Rattus norvegicus Traf3ip2, Traf3 interacting protein 2

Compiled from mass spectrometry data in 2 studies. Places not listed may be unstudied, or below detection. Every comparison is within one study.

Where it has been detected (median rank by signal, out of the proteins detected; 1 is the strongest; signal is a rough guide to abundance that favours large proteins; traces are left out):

INS-1E cells [no. 6000 of 10000 (1 study)]

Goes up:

colonic epithelial cells isolated from male Wistar Munich rats | bile acid diet (1% w/w, 10 days) vs control diet | 1.6× (n=5)

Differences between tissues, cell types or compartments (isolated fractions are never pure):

Rattus norvegicus INS-1E cells | cytoplasm vs total lysate | 1.6× higher (n=3)